Schizosaccharomyces pombe qcr8, Cytochrome b-c1 complex subunit 8 [P50523]

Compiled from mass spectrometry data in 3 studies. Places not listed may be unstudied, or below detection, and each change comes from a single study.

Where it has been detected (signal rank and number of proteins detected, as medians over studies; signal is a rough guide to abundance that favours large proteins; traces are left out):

• cultured cells: no. 1300 of 3000 (2 studies, 1300 to 1400)

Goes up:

• phosphate-free medium for 4 h vs before starvation — Schizosaccharomyces pombe whole-cell lysates — 1.3x
• phosphate-free medium for 8 h vs before starvation — Schizosaccharomyces pombe whole-cell lysates — 1.6x
• phosphate-free medium for 12 h vs before starvation — Schizosaccharomyces pombe whole-cell lysates — 1.8x
• phosphate-free medium for 24 h vs before starvation — Schizosaccharomyces pombe whole-cell lysates — 2.4x